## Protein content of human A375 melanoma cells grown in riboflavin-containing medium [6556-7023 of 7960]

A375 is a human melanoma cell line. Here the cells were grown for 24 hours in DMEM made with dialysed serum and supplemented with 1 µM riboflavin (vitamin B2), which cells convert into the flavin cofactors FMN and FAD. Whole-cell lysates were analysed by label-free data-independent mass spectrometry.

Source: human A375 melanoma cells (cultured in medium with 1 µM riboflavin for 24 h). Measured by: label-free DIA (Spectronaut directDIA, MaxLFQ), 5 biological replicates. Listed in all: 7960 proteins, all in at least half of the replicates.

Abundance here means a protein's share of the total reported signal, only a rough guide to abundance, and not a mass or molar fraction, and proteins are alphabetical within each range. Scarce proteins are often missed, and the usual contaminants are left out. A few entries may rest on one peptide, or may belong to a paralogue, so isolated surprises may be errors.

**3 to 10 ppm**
Symbol	Accession	Protein name
ABCA8	O94911	ABC-type organic anion transporter ABCA8
ABCB8	Q9NUT2	Mitochondrial potassium channel ATP-binding subunit
ABCC2	Q92887	ATP-binding cassette sub-family C member 2
ABCC5	O15440	ATP-binding cassette sub-family C member 5
ABCD4	O14678	Lysosomal cobalamin transporter ABCD4
ACOT2	P49753	Acyl-coenzyme A thioesterase 2, mitochondrial
ACSF2	Q96CM8	Medium-chain acyl-CoA ligase ACSF2, mitochondrial
ADAT3	Q96EY9	Probable inactive tRNA-specific adenosine deaminase-like protein 3
ALG12	Q9BV10	Dol-P-Man:Man(7)GlcNAc(2)-PP-Dol alpha-1,6-mannosyltransferase
ALG14	Q96F25	UDP-N-acetylglucosamine transferase subunit ALG14
ANKRD13A	Q8IZ07	Ankyrin repeat domain-containing protein 13A
ANKRD13D	Q6ZTN6	Ankyrin repeat domain-containing protein 13D
ANKRD27	Q96NW4	Ankyrin repeat domain-containing protein 27
ANKS1A	Q92625	Ankyrin repeat and SAM domain-containing protein 1A
ANO1	Q5XXA6	Anoctamin-1
ANO8	Q9HCE9	Anoctamin-8
ANTXR2	P58335	Anthrax toxin receptor 2
AP1G2	O75843	AP-1 complex subunit gamma-like 2
AP5Z1	O43299	AP-5 complex subunit zeta-1
APBA3	O96018	Amyloid-beta A4 precursor protein-binding family A member 3
APBB1	O00213	Amyloid beta precursor protein binding family B member 1
ARHGAP10	A1A4S6	Rho GTPase-activating protein 10
ARHGAP21	Q5T5U3	Rho GTPase-activating protein 21
ARHGAP32	A7KAX9	Rho GTPase-activating protein 32
ARL5B	Q96KC2	ADP-ribosylation factor-like protein 5B
ASH1L	Q9NR48	Histone-lysine N-methyltransferase ASH1L
ASMTL	O95671	Probable bifunctional dTTP/UTP pyrophosphatase/methyltransferase protein
ASXL1	Q8IXJ9	Polycomb group protein ASXL1
ATAT1	Q5SQI0	Alpha-tubulin N-acetyltransferase 1
ATF2	P15336	Cyclic AMP-dependent transcription factor ATF-2
ATG14	Q6ZNE5	Beclin 1-associated autophagy-related key regulator
ATG2B	Q96BY7	Autophagy-related protein 2 homolog B
ATP11C	Q8NB49	Phospholipid-transporting ATPase IG
AXIN1	O15169	Axin-1
BAG1	Q99933	BAG family molecular chaperone regulator 1
BCAM	P50895	Basal cell adhesion molecule
BCAP29	Q9UHQ4	B-cell receptor-associated protein 29
BICRA	Q9NZM4	BRD4-interacting chromatin-remodeling complex-associated protein
BLTP3A	Q6BDS2	Bridge-like lipid transfer protein family member 3A
BLTP3B	A0JNW5	Bridge-like lipid transfer protein family member 3B
BNC2	Q6ZN30	Zinc finger protein basonuclin-2
BRAF	P15056	Serine/threonine-protein kinase B-raf
BRCA2	P51587	Breast cancer type 2 susceptibility protein
BRIP1	Q9BX63	Fanconi anemia group J protein
BRK1	Q8WUW1	Protein BRICK1
BTD	P43251	Biotinidase
BTG1	P62324	Protein BTG1
C12orf57	Q99622	Protein C10
C15orf39	Q6ZRI6	Uncharacterized protein C15orf39
C16orf87	Q6PH81	UPF0547 protein C16orf87
C1orf43	Q9BWL3	Protein C1orf43
C2orf69	Q8N8R5	Mitochondrial protein C2orf69
C9orf72	Q96LT7	Guanine nucleotide exchange factor C9orf72
CA13	Q8N1Q1	Carbonic anhydrase 13
CACNA2D1	P54289	Voltage-dependent calcium channel subunit alpha-2/delta-1
CARD10	Q9BWT7	Caspase recruitment domain-containing protein 10
CASTOR2	A6NHX0	Cytosolic arginine sensor for mTORC1 subunit 2
CCDC14	Q49A88	Coiled-coil domain-containing protein 14
CCDC186	Q7Z3E2	Coiled-coil domain-containing protein 186
CCDC71L	Q8N9Z2	Coiled-coil domain-containing protein 71L
CCDC85B	Q15834	Coiled-coil domain-containing protein 85B
CCNE2	O96020	G1/S-specific cyclin-E2
CCNQ	Q8N1B3	Cyclin-Q
CCNY	Q8ND76	Cyclin-Y
CCNYL1	Q8N7R7	Cyclin-Y-like protein 1
CCP110	O43303	Centriolar coiled-coil protein of 110 kDa
CDC37L1	Q7L3B6	Hsp90 co-chaperone Cdc37-like 1
CDH13	P55290	Cadherin-13
CDK14	O94921	Cyclin-dependent kinase 14
CDYL2	Q8N8U2	Chromodomain Y-like protein 2
CEMIP	Q8WUJ3	Cell migration-inducing and hyaluronan-binding protein
CENPN	Q96H22	Centromere protein N
CENPS	Q8N2Z9	Centromere protein S
CENPT	Q96BT3	Centromere protein T
CEP170B	Q9Y4F5	Centrosomal protein of 170 kDa protein B
CEP350	Q5VT06	Centrosome-associated protein 350
CEP63	Q96MT8	Centrosomal protein of 63 kDa
CEP83	Q9Y592	Centrosomal protein of 83 kDa
CHD3	Q12873	Chromodomain-helicase-DNA-binding protein 3
CHD6	Q8TD26	Chromodomain-helicase-DNA-binding protein 6
CHST3	Q7LGC8	Carbohydrate sulfotransferase 3
CMIP	Q8IY22	C-Maf-inducing protein
CNNM3	Q8NE01	Metal transporter CNNM3
CNNM4	Q6P4Q7	Metal transporter CNNM4
CNPY4	Q8N129	Protein canopy homolog 4
CNTROB	Q8N137	Centrobin
COBLL1	Q53SF7	Cordon-bleu protein-like 1
COL5A2	P05997	Collagen alpha-2(V) chain
COMMD8	Q9NX08	COMM domain-containing protein 8
COMMD9	Q9P000	COMM domain-containing protein 9
COQ5	Q5HYK3	2-methoxy-6-polyprenyl-1,4-benzoquinol methylase, mitochondrial
CORIN	Q9Y5Q5	Atrial natriuretic peptide-converting enzyme
COX18	Q8N8Q8	Cytochrome c oxidase assembly protein COX18, mitochondrial
CPAP	Q9HC77	Centrosomal P4.1-associated protein
CPTP	Q5TA50	Ceramide-1-phosphate transfer protein
CREBBP	Q92793	CREB-binding protein
CRELD2	Q6UXH1	Protein disulfide isomerase CRELD2
CRPPA	A4D126	D-ribitol-5-phosphate cytidylyltransferase
CRTC3	Q6UUV7	CREB-regulated transcription coactivator 3
CSGALNACT2	Q8N6G5	Chondroitin sulfate N-acetylgalactosaminyltransferase 2
D2HGDH	Q8N465	D-2-hydroxyglutarate dehydrogenase, mitochondrial
DCAF12	Q5T6F0	DDB1- and CUL4-associated factor 12
DCAF6	Q58WW2	DDB1- and CUL4-associated factor 6
DCUN1D4	Q92564	DCN1-like protein 4
DFFB	O76075	DNA fragmentation factor subunit beta
DGAT1	O75907	Diacylglycerol O-acyltransferase 1
DGKH	Q86XP1	Diacylglycerol kinase eta
DGLUCY	Q7Z3D6	D-glutamate cyclase, mitochondrial
DHRS2	Q13268	Dehydrogenase/reductase SDR family member 2, mitochondrial
DICER1	Q9UPY3	Endoribonuclease Dicer
DMD	P11532	Dystrophin
DMXL2	Q8TDJ6	DmX-like protein 2
DOCK6	Q96HP0	Dedicator of cytokinesis protein 6
DOLPP1	Q86YN1	Dolichyldiphosphatase 1
DPF1	Q92782	Zinc finger protein neuro-d4
DTNB	O60941	Dystrobrevin beta
DTWD1	Q8N5C7	tRNA-uridine aminocarboxypropyltransferase 1
DUSP9	Q99956	Dual specificity protein phosphatase 9
DVL3	Q92997	Segment polarity protein dishevelled homolog DVL-3
EEF1AKMT2	Q5JPI9	EEF1A lysine methyltransferase 2
EID2	Q8N6I1	EP300-interacting inhibitor of differentiation 2
EIF5A2	Q9GZV4	Eukaryotic translation initiation factor 5A-2
ELAC1	Q9H777	Zinc phosphodiesterase ELAC protein 1
ENTPD6	O75354	Ectonucleoside triphosphate diphosphohydrolase 6
EPHB1	P54762	Ephrin type-B receptor 1
ESCO2	Q56NI9	N-acetyltransferase ESCO2
EYA4	O95677	Protein phosphatase EYA4
FABP6	P51161	Gastrotropin
FAM200C	Q8IZ13	Protein FAM200C
FAM216A	Q8WUB2	Protein FAM216A
FAM234A	Q9H0X4	Protein FAM234A
FAT1	Q14517	Protocadherin Fat 1
FER	P16591	Tyrosine-protein kinase Fer
FEZ2	Q9UHY8	Fasciculation and elongation protein zeta-2
FGFRL1	Q8N441	Fibroblast growth factor receptor-like 1
FHIP1B	Q8N612	FHF complex subunit HOOK-interacting protein 1B
FIZ1	Q96SL8	Flt3-interacting zinc finger protein 1
FLCN	Q8NFG4	Folliculin
FNBP1L	Q5T0N5	Formin-binding protein 1-like
FOXC2	Q99958	Forkhead box protein C2
FUT11	Q495W5	GDP-fucose protein O-fucosyltransferase 4
FZD7	O75084	Frizzled-7
FZR1	Q9UM11	Fizzy-related protein homolog
GALNS	P34059	N-acetylgalactosamine-6-sulfatase
GALNT4	Q8N4A0	Polypeptide N-acetylgalactosaminyltransferase 4
GALT	P07902	Galactose-1-phosphate uridylyltransferase
GATAD1	Q8WUU5	GATA zinc finger domain-containing protein 1
GBA2	Q9HCG7	Non-lysosomal glucosylceramidase
GCA	P28676	Grancalcin
GID8	Q9NWU2	Glucose-induced degradation protein 8 homolog
GINS3	Q9BRX5	DNA replication complex GINS protein PSF3
GLYCTK	Q8IVS8	Glycerate kinase
GMIP	Q9P107	GEM-interacting protein
GNB5	O14775	Guanine nucleotide-binding protein subunit beta-5
GPC6	Q9Y625	Glypican-6
GPRIN1	Q7Z2K8	G protein-regulated inducer of neurite outgrowth 1
GSTM4	Q03013	Glutathione S-transferase Mu 4
HACD2	Q6Y1H2	Very-long-chain (3R)-3-hydroxyacyl-CoA dehydratase 2
HDAC4	P56524	Histone deacetylase 4
HDHD3	Q9BSH5	Haloacid dehalogenase-like hydrolase domain-containing protein 3
HEATR5A	Q86XA9	HEAT repeat-containing protein 5A
HECA	Q9UBI9	Headcase protein homolog
HECTD4	Q9Y4D8	Probable E3 ubiquitin-protein ligase HECTD4
HERPUD1	Q15011	Homocysteine-responsive endoplasmic reticulum-resident ubiquitin-like domain member 1 protein
HMG20B	Q9P0W2	SWI/SNF-related matrix-associated actin-dependent regulator of chromatin subfamily E member 1-related
HMGXB3	Q12766	HMG domain-containing protein 3
HOXA3/HOXD3	O43365	Homeobox protein Hox-A3
HPS5	Q9UPZ3	BLOC-2 complex member HPS5
HSPA12A	O43301	Heat shock 70 kDa protein 12A
HYPK	Q9NX55	Huntingtin-interacting protein K
IDUA	P35475	Alpha-L-iduronidase
IFIT3	O14879	Interferon-induced protein with tetratricopeptide repeats 3
IFT81	Q8WYA0	Intraflagellar transport protein 81 homolog
IGFBP6	P24592	Insulin-like growth factor-binding protein 6
IGSF3	O75054	Immunoglobulin superfamily member 3
INAFM2	P0DMQ5	Putative transmembrane protein INAFM2
INHBA	P08476	Inhibin beta A chain
ITGA4	P13612	Integrin alpha-4
ITPKC	Q96DU7	Inositol-trisphosphate 3-kinase C
KDM5B	Q9UGL1	Lysine-specific demethylase 5B
KHNYN	O15037	Protein KHNYN
KIF18B	Q86Y91	Kinesin-like protein KIF18B
KIF21B	O75037	Kinesin-like protein KIF21B
KIF3C	O14782	Kinesin-like protein KIF3C
KIRREL1	Q96J84	Kin of IRRE-like protein 1
KLF4	O43474	Krueppel-like factor 4
KLHDC3	Q9BQ90	Kelch domain-containing protein 3
KLHL9	Q9P2J3	Kelch-like protein 9
KMT2C	Q8NEZ4	Histone-lysine N-methyltransferase 2C
KPTN	Q9Y664	KICSTOR complex protein kaptin
L3MBTL3	Q96JM7	Lethal(3)malignant brain tumor-like protein 3
LENG9	Q96B70	Leukocyte receptor cluster member 9
LIAS	O43766	Lipoyl synthase, mitochondrial
LMF1	Q96S06	Lipase maturation factor 1
LOXL2	Q9Y4K0	Lysyl oxidase homolog 2
LRCH2	Q5VUJ6	Leucine-rich repeat and calponin homology domain-containing protein 2
LRP10	Q7Z4F1	Low-density lipoprotein receptor-related protein 10
LSM5	Q9Y4Y9	U6 snRNA-associated Sm-like protein LSm5
LTBP3	Q9NS15	Latent-transforming growth factor beta-binding protein 3
LZTR1	Q8N653	Leucine-zipper-like transcriptional regulator 1
MAD2L2	Q9UI95	Mitotic spindle assembly checkpoint protein MAD2B
MAF1	Q9H063	Repressor of RNA polymerase III transcription MAF1 homolog
MAGEA2	P43356	Melanoma-associated antigen 2
MANBA	O00462	Beta-mannosidase
MAP3K2	Q9Y2U5	Mitogen-activated protein kinase kinase kinase 2
MAP3K3	Q99759	Mitogen-activated protein kinase kinase kinase 3
MAPK8	P45983	Mitogen-activated protein kinase 8
MAPKAPK5	Q8IW41	MAP kinase-activated protein kinase 5
MARF1	Q9Y4F3	Meiosis regulator and mRNA stability factor 1
MAZ	P56270	Myc-associated zinc finger protein
MBD4	O95243	Methyl-CpG-binding domain protein 4
MED11	Q9P086	Mediator of RNA polymerase II transcription subunit 11
MED8	Q96G25	Mediator of RNA polymerase II transcription subunit 8
MEX3A	A1L020	RNA-binding protein MEX3A
MFSD8	Q8NHS3	Major facilitator superfamily domain-containing protein 8
MGAT5	Q09328	Alpha-1,6-mannosylglycoprotein 6-beta-N-acetylglucosaminyltransferase A
MIGA2	Q7L4E1	Mitoguardin 2
MINDY2	Q8NBR6	Ubiquitin carboxyl-terminal hydrolase MINDY-2
MITD1	Q8WV92	MIT domain-containing protein 1
MKRN1	Q9UHC7	E3 ubiquitin-protein ligase makorin-1
MLYCD	O95822	Malonyl-CoA decarboxylase, mitochondrial
MMP24OS	A0A0U1RRL7	Protein MMP24OS
MNT	Q99583	Max-binding protein MNT
MSL3	Q8N5Y2	MSL complex subunit 3
MT-CO3	P00414	Cytochrome c oxidase subunit 3
MTBP	Q96DY7	Mdm2-binding protein
MTERF1	Q99551	Transcription termination factor 1, mitochondrial
MTFR2	Q6P444	Mitochondrial fission regulator 2
MTSS2	Q765P7	Protein MTSS 2
MUS81	Q96NY9	Structure-specific endonuclease subunit MUS81
MVB12B	Q9H7P6	Multivesicular body subunit 12B
MYH7B	A7E2Y1	Myosin-7B
NAAA	Q02083	N-acylethanolamine-hydrolyzing acid amidase
NABP2	Q9BQ15	SOSS complex subunit B1
NAGLU	P54802	Alpha-N-acetylglucosaminidase
NARF	Q9UHQ1	Nuclear prelamin A recognition factor
NAT1	P18440	Arylamine N-acetyltransferase 1
NAT9	Q9BTE0	Alpha/beta-tubulin-N-acetyltransferase 9
NCOA2	Q15596	Nuclear receptor coactivator 2
NDFIP1	Q9BT67	NEDD4 family-interacting protein 1
NDUFV3	P56181	NADH dehydrogenase [ubiquinone] flavoprotein 3, mitochondrial
NECTIN1	Q15223	Nectin-1
NEK4	P51957	Serine/threonine-protein kinase Nek4
NET1	Q7Z628	Neuroepithelial cell-transforming gene 1 protein
NFKBIA	P25963	NF-kappa-B inhibitor alpha
NFKBIE	O00221	NF-kappa-B inhibitor epsilon
NID1	P14543	Nidogen-1
NMNAT1	Q9HAN9	Nicotinamide/nicotinic acid mononucleotide adenylyltransferase 1
NPHP3	Q7Z494	Nephrocystin-3
NPRL3	Q12980	GATOR1 complex protein NPRL3
NSMAF	Q92636	Protein FAN
NTAQ1	Q96HA8	Protein N-terminal glutamine amidohydrolase
OXR1	Q8N573	Oxidation resistance protein 1
PAAT	Q9H8K7	ATPase PAAT
PAN3	Q58A45	PAN2-PAN3 deadenylation complex subunit PAN3
PARP9	Q8IXQ6	Protein mono-ADP-ribosyltransferase PARP9
PCGF2	P35227	Polycomb group RING finger protein 2
PDE8A	O60658	High affinity cAMP-specific and IBMX-insensitive 3',5'-cyclic phosphodiesterase 8A
PEAK1	Q9H792	Inactive tyrosine-protein kinase PEAK1
PEX12	O00623	Peroxisome assembly protein 12
PEX5	P50542	Peroxisomal targeting signal 1 receptor
PHF12	Q96QT6	PHD finger protein 12
PHLPP1	O60346	PH domain leucine-rich repeat-containing protein phosphatase 1
PI4K2B	Q8TCG2	Phosphatidylinositol 4-kinase type 2-beta
PIAS1	O75925	E3 SUMO-protein ligase PIAS1
PIKFYVE	Q9Y2I7	1-phosphatidylinositol 3-phosphate 5-kinase
PLEKHA3	Q9HB20	Pleckstrin homology domain-containing family A member 3
PLEKHA4	Q9H4M7	Pleckstrin homology domain-containing family A member 4
PLEKHG4	Q58EX7	Puratrophin-1
PLEKHG5	O94827	Pleckstrin homology domain-containing family G member 5
PLXND1	Q9Y4D7	Plexin-D1
PMS1	P54277	PMS1 protein homolog 1
PPIP5K1	Q6PFW1	Inositol hexakisphosphate and diphosphoinositol-pentakisphosphate kinase 1
PPM1D	O15297	Protein phosphatase 1D
PRKAB2	O43741	5'-AMP-activated protein kinase subunit beta-2
PROSER2	Q86WR7	Proline and serine-rich protein 2
PRR3	P79522	Proline-rich protein 3
PTCD2	Q8WV60	Pentatricopeptide repeat-containing protein 2, mitochondrial
PTPN3	P26045	Tyrosine-protein phosphatase non-receptor type 3
PXDN	Q92626	Peroxidasin homolog
PXK	Q7Z7A4	PX domain-containing protein kinase-like protein
PXMP4	Q9Y6I8	Peroxisomal membrane protein 4
PYROXD2	Q8N2H3	Pyridine nucleotide-disulfide oxidoreductase domain-containing protein 2
R3HDM1	Q15032	R3H domain-containing protein 1
R3HDM2	Q9Y2K5	R3H domain-containing protein 2
RABGAP1L	Q5R372	Rab GTPase-activating protein 1-like
RASSF1	Q9NS23	Ras association domain-containing protein 1
RB1CC1	Q8TDY2	RB1-inducible coiled-coil protein 1
RBFA	Q8N0V3	Putative ribosome-binding factor A, mitochondrial
RC3H1	Q5TC82	Roquin-1
REV3L	O60673	DNA polymerase zeta catalytic subunit
RFX7	Q2KHR2	DNA-binding protein RFX7
RFXAP	O00287	Regulatory factor X-associated protein
RGPD5	Q99666	RANBP2-like and GRIP domain-containing protein 5/6
RGS19	P49795	Regulator of G-protein signaling 19
RHBDF1	Q96CC6	Inactive rhomboid protein 1
RIC1	Q4ADV7	Guanine nucleotide exchange factor subunit RIC1
RIGI	O95786	Antiviral innate immune response receptor RIG-I
RILPL1	Q5EBL4	RILP-like protein 1
RIMKLB	Q9ULI2	Beta-citrylglutamate synthase B
RLF	Q13129	Zinc finger protein Rlf
RND3	P61587	Rho-related GTP-binding protein RhoE
RNF138	Q8WVD3	E3 ubiquitin-protein ligase RNF138
RNF167	Q9H6Y7	E3 ubiquitin-protein ligase RNF167
RNF170	Q96K19	E3 ubiquitin-protein ligase RNF170
RNF185	Q96GF1	E3 ubiquitin-protein ligase RNF185
RNF26	Q9BY78	E3 ubiquitin-protein ligase RNF26
RPAP2	Q8IXW5	Putative RNA polymerase II subunit B1 CTD phosphatase RPAP2
RPGR	Q92834	X-linked retinitis pigmentosa GTPase regulator
RPS6KC1	Q96S38	Ribosomal protein S6 kinase delta-1
RPUSD1	Q9UJJ7	RNA pseudouridylate synthase domain-containing protein 1
RSBN1	Q5VWQ0	Lysine-specific demethylase 9
RUSC2	Q8N2Y8	AP-4 complex accessory subunit RUSC2
RXYLT1	Q9Y2B1	Ribitol-5-phosphate xylosyltransferase 1
S100PBP	Q96BU1	S100P-binding protein
SAGE1	Q9NXZ1	Sarcoma antigen 1
SAPCD2	Q86UD0	Suppressor APC domain-containing protein 2
SCAP	Q12770	Sterol regulatory element-binding protein cleavage-activating protein
SCFD2	Q8WU76	Sec1 family domain-containing protein 2
SDF4	Q9BRK5	45 kDa calcium-binding protein
SEC14L4	Q9UDX3	SEC14-like protein 4
SESTD1	Q86VW0	SEC14 domain and spectrin repeat-containing protein 1
SETD1B	Q9UPS6	Histone-lysine N-methyltransferase SETD1B
SETD7	Q8WTS6	Histone-lysine N-methyltransferase SETD7
SH2D1B	O14796	SH2 domain-containing protein 1B
SH3BP5L	Q7L8J4	SH3 domain-binding protein 5-like
SH3D19	Q5HYK7	SH3 domain-containing protein 19
SHARPIN	Q9H0F6	Sharpin
SHFL	Q9NUL5	Shiftless antiviral inhibitor of ribosomal frameshifting protein
SIAE	Q9HAT2	Sialate O-acetylesterase
SIPA1L3	O60292	Signal-induced proliferation-associated 1-like protein 3
SIRT3	Q9NTG7	NAD-dependent protein deacetylase sirtuin-3, mitochondrial
SKI	P12755	Ski oncogene
SLC11A2	P49281	Natural resistance-associated macrophage protein 2
SLC19A3	Q9BZV2	Thiamine transporter 2
SLC1A3	P43003	Excitatory amino acid transporter 1
SLC20A2	Q08357	Sodium-dependent phosphate transporter 2
SLC22A4	Q9H015	Solute carrier family 22 member 4
SLC25A28	Q96A46	Mitoferrin-2
SLC26A6	Q9BXS9	Solute carrier family 26 member 6
SLC27A1	Q6PCB7	Long-chain fatty acid transport protein 1
SLC27A3	Q5K4L6	Long-chain fatty acid transport protein 3
SLC35B4	Q969S0	Nucleotide sugar transporter SLC35B4
SLC44A2	Q8IWA5	Choline transporter-like protein 2
SLF1	Q9BQI6	SMC5-SMC6 complex localization factor protein 1
SLITRK6	Q9H5Y7	SLIT and NTRK-like protein 6
SLX4	Q8IY92	Structure-specific endonuclease subunit SLX4
SMYD4	Q8IYR2	Protein-lysine N-methyltransferase SMYD4
SNRNP35	Q16560	U11/U12 small nuclear ribonucleoprotein 35 kDa protein
SNRPB	P14678	Small nuclear ribonucleoprotein-associated proteins B and B'
SNX19	Q92543	Sorting nexin-19
SNX25	Q9H3E2	Sorting nexin-25
SNX29	Q8TEQ0	Sorting nexin-29
SORBS1	Q9BX66	Sorbin and SH3 domain-containing protein 1
SOWAHC	Q53LP3	Ankyrin repeat domain-containing protein SOWAHC
SPANXD/SPANXC	Q9BXN6	Sperm protein associated with the nucleus on the X chromosome D
SPATA2	Q9UM82	Spermatogenesis-associated protein 2
SPIN4	Q56A73	Spindlin-4
SPRED1	Q7Z699	Sprouty-related, EVH1 domain-containing protein 1
SQLE	Q14534	Squalene monooxygenase
SRD5A3	Q9H8P0	Polyprenal reductase
SRSF2	Q01130	Serine/arginine-rich splicing factor 2
SSX2IP	Q9Y2D8	Afadin- and alpha-actinin-binding protein
ST3GAL1	Q11201	CMP-N-acetylneuraminate-beta-galactosamide-alpha-2,3-sialyltransferase 1
STARD3	Q14849	StAR-related lipid transfer protein 3
STAT5A	P42229	Signal transducer and activator of transcription 5A
STIL	Q15468	SCL-interrupting locus protein
STING1	Q86WV6	Stimulator of interferon genes protein
STXBP4	Q6ZWJ1	Syntaxin-binding protein 4
SUPT3H	O75486	Transcription initiation protein SPT3 homolog
SYNE2	Q8WXH0	Nesprin-2
SYT11	Q9BT88	Synaptotagmin-11
SYTL2	Q9HCH5	Synaptotagmin-like protein 2
TAF11	Q15544	Transcription initiation factor TFIID subunit 11
TBC1D1	Q86TI0	TBC1 domain family member 1
TBC1D2B	Q9UPU7	TBC1 domain family member 2B
TBX3	O15119	T-box transcription factor TBX3
TCF7L2	Q9NQB0	Transcription factor 7-like 2
TEAD4	Q15561	Transcriptional enhancer factor TEF-3
TENT2	Q6PIY7	Poly(A) RNA polymerase GLD2
TEPSIN	Q96N21	AP-4 complex accessory subunit Tepsin
TERF1	P54274	Telomeric repeat-binding factor 1
TFPI2	P48307	Tissue factor pathway inhibitor 2
TGDS	O95455	dTDP-D-glucose 4,6-dehydratase
TICRR	Q7Z2Z1	Treslin
TIFA	Q96CG3	TRAF-interacting protein with FHA domain-containing protein A
TINF2	Q9BSI4	TERF1-interacting nuclear factor 2
TK2	O00142	Thymidine kinase 2, mitochondrial
TLN2	Q9Y4G6	Talin-2
TM2D2	Q9BX73	TM2 domain-containing protein 2
TM2D3	Q9BRN9	TM2 domain-containing protein 3
TMCC3	Q9ULS5	Transmembrane and coiled-coil domain protein 3
TMCO4	Q5TGY1	Transmembrane and coiled-coil domain-containing protein 4
TMEM101	Q96IK0	Transmembrane protein 101
TMEM120A	Q9BXJ8	Transmembrane protein 120A
TMEM120B	A0PK00	Transmembrane protein 120B
TMEM138	Q9NPI0	Transmembrane protein 138
TMEM164	Q5U3C3	Transmembrane protein 164
TMEM168	Q9H0V1	Transmembrane protein 168
TMEM237	Q96Q45	Transmembrane protein 237
TMEM63B	Q5T3F8	Mechanosensitive cation channel TMEM63B
TNFRSF10B	O14763	Tumor necrosis factor receptor superfamily member 10B
TNRC6B	Q9UPQ9	Trinucleotide repeat-containing gene 6B protein
TOM1	O60784	Target of Myb1 membrane trafficking protein
TOM1L2	Q6ZVM7	TOM1-like protein 2
TPPP3	Q9BW30	Tubulin polymerization-promoting protein family member 3
TRAF1	Q13077	TNF receptor-associated factor 1
TRAF3IP2	O43734	E3 ubiquitin ligase TRAF3IP2
TRAPPC14	Q8WVR3	Trafficking protein particle complex subunit 14
TRDMT1	O14717	tRNA (cytosine(38)-C(5))-methyltransferase
TSPYL4	Q9UJ04	Testis-specific Y-encoded-like protein 4
TTC21B	Q7Z4L5	Tetratricopeptide repeat protein 21B
TTC39B	Q5VTQ0	Tetratricopeptide repeat protein 39B
TUBB2B	Q9BVA1	Tubulin beta-2B chain
TXN2	Q99757	Thioredoxin, mitochondrial
UBAC1	Q9BSL1	Ubiquitin-associated domain-containing protein 1
UBE2B	P63146	Ubiquitin-conjugating enzyme E2 B
UBE3B	Q7Z3V4	Ubiquitin-protein ligase E3B
UBN1	Q9NPG3	Ubinuclein-1
UBN2	Q6ZU65	Ubinuclein-2
UBXN2B	Q14CS0	UBX domain-containing protein 2B
UGCG	Q16739	Ceramide glucosyltransferase
UNC13B	O14795	Protein unc-13 homolog B
USP38	Q8NB14	Ubiquitin carboxyl-terminal hydrolase 38
USP42	Q9H9J4	Ubiquitin carboxyl-terminal hydrolase 42
USP53	Q70EK8	Ubiquitin carboxyl-terminal hydrolase 53
VGLL4	Q14135	Transcription cofactor vestigial-like protein 4
VPS13B	Q7Z7G8	Intermembrane lipid transfer protein VPS13B
VTI1A	Q96AJ9	Vesicle transport through interaction with t-SNAREs homolog 1A
WASH6P	Q9NQA3	WAS protein family homolog 6
WASHC2A	Q641Q2	WASH complex subunit 2A
WDR19	Q8NEZ3	WD repeat-containing protein 19
WDR37	Q9Y2I8	WD repeat-containing protein 37
WHR1	P49842	Winged helix repair factor 1
WWC2	Q6AWC2	Protein WWC2
WWP1	Q9H0M0	NEDD4-like E3 ubiquitin-protein ligase WWP1
XPR1	Q9UBH6	Solute carrier family 53 member 1
YAF2	Q8IY57	YY1-associated factor 2
YJU2B	P13994	Probable splicing factor YJU2B
ZBED1	O96006	E3 SUMO-protein ligase ZBED1
ZBTB1	Q9Y2K1	Zinc finger and BTB domain-containing protein 1
ZBTB2	Q8N680	Zinc finger and BTB domain-containing protein 2
ZBTB40	Q9NUA8	Zinc finger and BTB domain-containing protein 40
ZC3H8	Q8N5P1	Zinc finger CCCH domain-containing protein 8
ZCRB1	Q8TBF4	Zinc finger CCHC-type and RNA-binding motif-containing protein 1
ZER1	Q7Z7L7	Protein zer-1 homolog
ZFP82	Q8N141	Zinc finger protein 82 homolog
ZFYVE26	Q68DK2	Zinc finger FYVE domain-containing protein 26
ZMAT2	Q96NC0	Zinc finger matrin-type protein 2
ZMIZ2	Q8NF64	Zinc finger MIZ domain-containing protein 2
ZMYND19	Q96E35	Zinc finger MYND domain-containing protein 19
ZNF121	P58317	Zinc finger protein 121
ZNF22	P17026	Zinc finger protein 22
ZNF277	Q9NRM2	Zinc finger protein 277
ZNF324	O75467	Zinc finger protein 324A
ZNF460	Q14592	Zinc finger protein 460
ZNF564	Q8TBZ8	Zinc finger protein 564
ZNF574	Q6ZN55	Zinc finger protein 574
ZNF608	Q9ULD9	Zinc finger protein 608
ZNF629	Q9UEG4	Zinc finger protein 629
ZNF644	Q9H582	Zinc finger protein 644
ZNF654	Q8IZM8	Zinc finger protein 654
ZNF740	Q8NDX6	Zinc finger protein 740
ZNF791	Q3KP31	Zinc finger protein 791
ZNF827	Q17R98	Zinc finger protein 827
ZSCAN25	Q6NSZ9	Zinc finger and SCAN domain-containing protein 25
ZZEF1	O43149	Zinc finger ZZ-type and EF-hand domain-containing protein 1
ZZZ3	Q8IYH5	ZZ-type zinc finger-containing protein 3